LPU83_pLPU83b_0277 Glucan 1,4-alpha-glucosidase in Rhizobium favelukesii [W6RGC4]

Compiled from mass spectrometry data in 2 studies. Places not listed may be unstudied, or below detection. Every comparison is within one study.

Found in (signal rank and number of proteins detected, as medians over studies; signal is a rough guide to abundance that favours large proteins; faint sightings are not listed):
cultured cells | no. 170 of 3300 (1 study)

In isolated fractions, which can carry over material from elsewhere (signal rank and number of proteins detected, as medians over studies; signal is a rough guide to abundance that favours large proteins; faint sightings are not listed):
cultured cells, membranes | no. 160 of 2800 (1 study)
cultured cells, cytosol | no. 310 of 1800 (1 study)